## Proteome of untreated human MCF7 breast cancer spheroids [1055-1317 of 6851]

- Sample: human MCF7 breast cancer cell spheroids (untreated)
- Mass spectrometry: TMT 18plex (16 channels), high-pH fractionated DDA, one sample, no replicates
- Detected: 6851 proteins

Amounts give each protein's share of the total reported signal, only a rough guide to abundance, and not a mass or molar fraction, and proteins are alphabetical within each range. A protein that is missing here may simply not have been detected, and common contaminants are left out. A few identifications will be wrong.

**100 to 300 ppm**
ACSL3; ADNP; ADRM1; AHCYL1; AIMP1; AK2; AKR1C1; ALYREF; ANKFY1; ANXA11; ANXA3; AQR; ARF1; ARL3; ARL6IP5; ARPC4; ARPC5L; ATP5PB; ATP5PD; ATP6V1C1.
BNIP3; BPTF; CAB39; CAMK2D; CARM1; CASK; CAT; CBX1; CC2D1A; CCDC86; CDC73; CDIPT; CDK1; CDK5RAP3; CEBPZ; CELSR2; CHMP1A; CHMP4A; CHORDC1; CIRBP.
CISD2; CMTR1; CNDP2; COPG2; COPS4; COPS5; COX5B; CPSF6; CRYBG1; CSNK1A1; CTNNBL1; CTNND1; CTPS1; CTPS2; CTR9; CUL5; CUX1; CYB5R1; CYCS; DCTN3.
DDT; DDX54; DHX16; DLST; DSG2; DST; ECH1; EHD1; EIF1AX; EIF2A; EIF2B1; EPS15L1; ERLIN2; ESD; EXOC1; EXOC4; EXOSC10; FAM120A; FAM162A; FAM50A.
FAM83H; FDXR; FLOT2; FUCA2; FUT8; G3BP1; GAA; GALNT2; GAPVD1; GATD3B; GFM1; GGH; GIGYF2; GMDS; GOLGA2; GORASP2; GPD1L; GSK3A; GSTK1; GTF3C4.
GUSB; H2AC25; HBS1L; HDAC1; HDAC2; HEATR1; HEATR6; HIBADH; HINT1; HIP1R; HMGB3; HMGCL; HNRNPH3; IDI1; IK; IPO7; IPO9; IST1; ITGB4; IVD.
KDM1A; KPNA2; LARP4B; LASP1; LETM1; LNPEP; LSM14A; LSS; MAN2A1; MAP2K2; MAPK1; MARCKS; MAT2A; MLEC; MOB1B; MRE11; MYG1; MYO1D; MYO5C; NAA25.
NAPA; NCAPD2; NCBP2; NCLN; NDRG1; NKRF; NSDHL; NT5C2; NUDCD1; NUDT21; NUP155; NUP214; OAS3; OXSR1; PACSIN2; PAFAH1B1; PAFAH1B3; PBDC1; PCBD1; PCBP2.
PDCD11; PDHA1; PDXK; PFKM; PHPT1; PIP4K2C; PLAA; PLCB3; PLOD2; PLOD3; PLS1; POLR2A; PPA2; PPP1CA; PPP2R2A; PRKAA1; PRKAR2A; PRPSAP2; PRRC1; PRXL2A.
PSMA6; PSMB4; PSME3; PTPRF; PXDN; RAB18; RAD21; RBM12B; RBM8A; RCN2; RECQL; RPL18A; RPL35; RPL37A; RRP12; RSF1; SACM1L; SCARB2; SCFD1; SEC24C.
SEPTIN11; SEPTIN2; SEPTIN8; SERPINB6; SLC25A1; SLC39A6; SMCHD1; SNRPG; SNX27; SORD; SPATS2L; SPR; SPRYD4; SRM; SSRP1; ST13; STAG2; STARD10; STOML2; STRBP.
STXBP2; SUCLG1; SUPT5H; SVIL; SWAP70; SYMPK; SYTL2; TBCD; TBL1XR1; TFAM; TFG; TIAL1; TM9SF4; TOMM40; TOR1AIP1; TP53BP1; TPD52L1; TRMT10C; TRNT1; TSG101.
TTC1; TXN; U2AF2; UACA; UAP1L1; UBA2; UBAP2L; UBE2M; UBE2Z; UBFD1; UBL4A; UFD1; VDAC3; VPS13C; VPS4B; WBP11; XPOT; YWHAQ; ZMAT2; ZMPSTE24.
ZMYM2; ZNF185; ZNF638.